Neuronal-specific septin-3 (Septin3), Mus musculus

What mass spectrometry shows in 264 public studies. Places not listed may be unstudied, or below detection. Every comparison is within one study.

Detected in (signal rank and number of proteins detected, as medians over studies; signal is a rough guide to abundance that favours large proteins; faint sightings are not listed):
  hippocampal graft (Homo sapiens with Mus musculus); #220 of 7600 (1 study)
  thalamus; #210 of 5200 (2 studies, 190 to 230)
  striatum; #260 of 4700 (11 studies, middle half 190 to 360)
  prefrontal cortex; #280 of 5600 (4 studies, 250 to 550)
  motor cortex; #180 of 2100 (1 study)
  frontal cortex; #280 of 4200 (3 studies, 130 to 370)
  Purkinje cells; #220 of 2600 (1 study)
  brain; #310 of 4400 (47 studies, middle half 220 to 450)
  dentate gyrus; #290 of 3800 (2 studies, 140 to 450)
  hippocampus; #310 of 4100 (47 studies, middle half 240 to 420)
  primary neurons; #350 of 5000 (2 studies, 290 to 420)
  hippocampal neurons; #430 of 7300 (2 studies, 210 to 660)
  ventral tegmental area; #290 of 3200 (1 study)
  hypothalamus; #330 of 3900 (9 studies, middle half 260 to 360)
  olfactory bulb; #350 of 3600 (3 studies, 210 to 500)
  mixed forebrain culture; #340 of 3300 (1 study)
  cerebral cortex; #400 of 4400 (16 studies, middle half 300 to 470)
  corpus callosum; #440 of 5100 (2 studies, 370 to 500)
  nucleus accumbens; #250 of 1700 (4 studies, 200 to 300)
  cortico-hippocampal neurons; #390 of 3800 (1 study)
  cortex; #320 of 2500 (5 studies, 160 to 420)
  brainstem; #480 of 5000 (2 studies, 420 to 550)
  midbrain; #490 of 5100 (1 study)
  medial prefrontal cortex; #340 of 2400 (1 study)
  cerebellum; #420 of 3500 (12 studies, middle half 330 to 460)
  forebrain; #500 of 4700 (2 studies, 160 to 840)
  medial forebrain bundle; #300 of 1500 (1 study)
  caudate putamen; #310 of 1500 (1 study)
  cortical neurons; #570 of 4900 (9 studies, middle half 520 to 690)
  cortical neurons (Mus musculus with West Nile virus); #630 of 4800 (1 study)
  cultured hippocampal neurons; #600 of 4400 (1 study)
  embryonic cerebral cortex; #770 of 6200 (2 studies, 640 to 910)
  ventral mesencephalon; #390 of 1500 (1 study)
  spinal cord; #580 of 3300 (6 studies, 350 to 1100)
  hippocampal CA pyramidal cell layer; #660 of 3800 (1 study)
  cortical cultures; #750 of 4200 (1 study)
  embryo head; #1000 of 7400 (1 study)
  cerebral microvessels; #580 of 2300 (1 study)
  cortical cultures (Mus musculus with Human alphaherpesvirus 1); #780 of 4100 (1 study)
  dentate gyrus granule cell layer; #740 of 3700 (1 study)
  circle of Willis; #820 of 4000 (1 study)
  hippocampal slice culture; #570 of 1800 (1 study)
  inhibitory forebrain neurons; #970 of 3800 (1 study)
  retina; #1100 of 4500 (12 studies, middle half 960 to 1300)
  neuroblastoma tumor; #1600 of 8200 (2 studies, 1200 to 1900)
  neocortex; #1300 of 5100 (1 study)
  cortical projection neurons; #680 of 1400 (1 study)
  spinal cord stem cell cultures; #1300 of 4900 (1 study)
  suprachiasmatic nucleus; #880 of 1500 (1 study)
  neural retina; #1800 of 6200 (2 studies, 900 to 2800)
  sciatic nerve; #2300 of 6700 (4 studies, 1900 to 3000)
  microglia; #2300 of 6100 (4 studies, 1600 to 3900)
  forebrain excitatory neurons; #2000 of 4700 (1 study)
  oocytes; #1900 of 3600 (2 studies, 1700 to 2000)
  brain endothelial cells; #2700 of 7200 (1 study)
  pancreatic islets; #2800 of 7200 (2 studies, 2800 to 2900)
  astrocytes; #2800 of 6800 (2 studies, 600 to 4900)
  neural progenitor cells; #2500 of 4600 (2 studies, 1100 to 3800)
  cortical astrocytes; #2900 of 6500 (1 study)
  lung tumor; #2500 of 4400 (1 study)
  dorsal root ganglion; #3400 of 7900 (3 studies, 1600 to 3500)
  spinal cord neural stem cells; #2800 of 5400 (1 study)
  NSC-34 cells; #3000 of 6300 (1 study)
  embryonic stem cells; #3200 of 6000 (6 studies, 1000 to 4000)
  somites; #3700 of 7500 (1 study)
  anterior presomitic mesoderm; #3800 of 7500 (1 study)
  kidney; #4200 of 8200 (3 studies, 2500 to 5300)
  MIN6 cells; #4500 of 8300 (1 study)
  MutuDC cells; #4000 of 6400 (1 study)
  posterior presomitic mesoderm; #4400 of 7400 (1 study)
  BV-2 cells; #4700 of 8100 (1 study)
  testis; #5000 of 8600 (1 study)
  spleen; #5600 of 8300 (1 study)

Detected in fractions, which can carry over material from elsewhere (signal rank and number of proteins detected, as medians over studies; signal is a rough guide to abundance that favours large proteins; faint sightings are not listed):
  striatum, synaptosomes; #110 of 7800 (1 study)
  hippocampus, P2 membrane fraction; #110 of 2900 (1 study)
  brain, synaptosomes; #130 of 1800 (1 study)
  striatum synaptosomes, synaptosomes; #170 of 2500 (1 study)
  brain, synaptic vesicles; #190 of 3100 (1 study)
  cerebral cortex, synaptosomes; #280 of 6400 (2 studies, 220 to 330)
  cerebral cortex, synaptoneurosomes; #260 of 5500 (2 studies, 160 to 360)
  brain, synaptoneurosomes; #250 of 4300 (1 study)
  hippocampus, synaptic membranes; #220 of 2900 (1 study)
  striatum, extracellular vesicles; #120 of 790 (1 study)
  inferior colliculus, synaptosome-enriched P2 fraction; #290 of 4700 (1 study)
  cerebellum, synaptic membranes; #240 of 3000 (1 study)
  hippocampus, synaptosomes; #250 of 3100 (5 studies, 120 to 300)
  brain, mitochondria; #240 of 2700 (2 studies, 200 to 280)
  synaptosomes; #230 of 2300 (2 studies, 220 to 240)
  prefrontal cortex, synaptic membranes; #270 of 3100 (1 study)
  brain, membranes; #320 of 3900 (3 studies, 200 to 680)
  striatum, synaptic membranes; #280 of 2700 (2 studies, 220 to 340)
  hippocampus, FACS-sorted mossy fiber synaptosomes; #290 of 2400 (1 study)
  cortical neurons, membranes; #280 of 2100 (1 study)
  cerebral cortex, cytosol; #550 of 8200 (1 study)
  hippocampus, cytosol; #540 of 7800 (1 study)
  cerebral cortex, synaptic fraction; #300 of 1700 (1 study)
  cerebellar neurons, axons; #290 of 1100 (1 study)
  brain, extracellular vesicles; #430 of 2100 (3 studies, 220 to 550)
  retina, membranes; #710 of 4200 (1 study)
  forebrain, integral membranes; #510 of 1900 (1 study)
  spinal cord, insoluble fraction; #880 of 3800 (1 study)
  brain microvessels, microvascular fragments; #1500 of 9100 (1 study)
  brain and spinal cord, myelin; #1200 of 4400 (1 study)

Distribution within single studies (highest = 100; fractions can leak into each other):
  brain 100, kidney 11, liver 10
  brain 100, liver 20, kidney 15
  brain 100, large intestine 2, spleen 1, stomach 1
  dorsal spinal cord 100, sciatic nerve 22, dorsal root ganglion 18, paw skin 4

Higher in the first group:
  4 weeks vs 1 week of age [brain of C57BL/6J mice]: 1.6-fold (n=9)
  4 weeks vs 1 week of age [kidney of C57BL/6J mice]: 2-fold (n=10)
  APP NL-G-F knock-in vs wild type, 6 months old [CD11b-positive microglia isolated from cerebrum of mice]: 2-fold (n=3)
  APP NL-G-F knock-in vs wild type, 12 months old [CD11b-positive microglia isolated from cerebrum of mice]: 2.5-fold (n=3)
  E17 vs E15.5 [polysome fraction from neocortex of CD-1 mice]: 1.7-fold (n=3)
  postnatal day 5 vs day 2 [oocytes isolated from mouse ovaries]: 4.7-fold (n=6)
  postnatal day 21 vs day 15 [oocytes isolated from mouse ovaries]: 4.2-fold (n=6)

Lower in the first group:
  Myc knockout vs control [splenic follicular B cells from mice, sorted and activated in culture with anti-IgM and IL-4 for 24 h]: quantified only in Control (n=3)
  insulin glargine vs vehicle, in Atm knockout [cerebellum of adult mice]: 2.1-fold (n=3)
  heterozygous Chchd10 mutant knock-in vs wild type [heart tissue of mice]: 1.3-fold (n=4)
  4F mini-oocytes (day 21) vs in vivo fully grown oocytes [oocyte-like cells (mini-oocytes) induced in culture from mouse embryonic stem cells vs fully grown oocytes collected from ovaries of mice]: 2.6-fold (n=3)
  postnatal day 10 vs day 5 [oocytes isolated from mouse ovaries]: 4-fold (n=6)
  Mfn2 knockout vs control, at 8 weeks [YFP-high sorted Purkinje neurons of mice]: 1.5-fold (n=3)
  glutamatergic neuron-specific Fbxo7 knockout vs wild type [synaptic membrane fraction from striatum of mice]: 1.5-fold (n=3)
  cold (5 °C) vs thermoneutral (30 °C), 3 weeks [subcutaneous white adipose tissue of male C57BL/6J mice]: 2.2-fold (n=5)

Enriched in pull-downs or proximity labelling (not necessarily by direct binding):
  anti-MYT1L pull-down vs IgG control, in wild-type mice [immunoprecipitates from brain hemispheres of newborn (P0) mice]: 11-fold (n=3)
  anti-MYT1L pull-down vs IgG control, in heterozygous Myt1l mutant mice [immunoprecipitates from brain hemispheres of newborn (P0) mice]: 18-fold (n=3)
  anti-MYT1L pull-down vs IgG control, in homozygous Myt1l mutant mice [immunoprecipitates from brain hemispheres of newborn (P0) mice]: 7.6-fold (n=3)
  TH-Cre;Rosa26-TurboID biotinylated-protein pull-down vs wild-type without TurboID [streptavidin pull-downs from brainstem of adult mice]: 3.1-fold (n=3)
  SNCA BioID pull-down vs luciferase BioID control [BioID streptavidin pull-downs from cultured mouse cortical neurons]: 2.1-fold (n=3)
  alpha-adducin pull-down vs control IgG [co-immunoprecipitates from cultured mouse hippocampal neurons (DIV 20)]: quantified only in adducin bait (n=2)

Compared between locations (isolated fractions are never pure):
  MDVs vs parental mitochondria, PINK1 wild-type [Mus musculus brain]: 6.1-fold lower (n=3)
  brain capillary fraction vs whole brain lysate [Mus musculus]: 12-fold lower (n=4)
  isolated brain endothelial cells vs full brain tissue [Mus musculus]: 770-fold lower (n=4)
  GFP-positive interneurons vs GFP-negative cells, both sham [Mus musculus]: 4.9-fold higher (n=6)
  dorsal spinal cord vs dorsal root ganglia [Mus musculus]: 5.7-fold higher (n=6)
  kidney vs brain [Mus musculus]: 9.6-fold lower (n=2)
  kidney vs brain [Mus musculus]: 6.6-fold lower (n=2)
  liver vs brain [Mus musculus]: 10-fold lower (n=2)
  liver vs brain [Mus musculus]: 4.9-fold lower (n=2)
  telencephalon vs cerebellum [Mus musculus]: 1.4-fold higher (n=4)